MRPS26 (Small ribosomal subunit protein mS26) in Bos taurus

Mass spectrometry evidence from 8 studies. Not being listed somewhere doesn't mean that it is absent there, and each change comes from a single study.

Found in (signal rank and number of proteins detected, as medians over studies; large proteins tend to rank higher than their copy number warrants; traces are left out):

  blastocyst: no. 710 of 2000 (1 study)
  MDBK cells: no. 1000 of 3100 (1 study)
  MDBK cells (Bos taurus with Caprine alphaherpesvirus 1): no. 1100 of 3100 (1 study)
  granulosa cells: no. 1500 of 4100 (1 study)
  myoblasts: no. 1800 of 4800 (1 study)
  kidney: no. 2000 of 5200 (1 study)
  testis: no. 2900 of 4400 (1 study)

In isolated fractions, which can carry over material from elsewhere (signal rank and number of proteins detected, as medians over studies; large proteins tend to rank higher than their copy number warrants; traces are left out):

  heart, mitochondria: no. 350 of 3500 (1 study)

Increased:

  blastocyst vs 8-12 cell stage [pools of 4 in vivo-developed embryos from Holstein donor cows]: quantified only in blastocyst (n=4)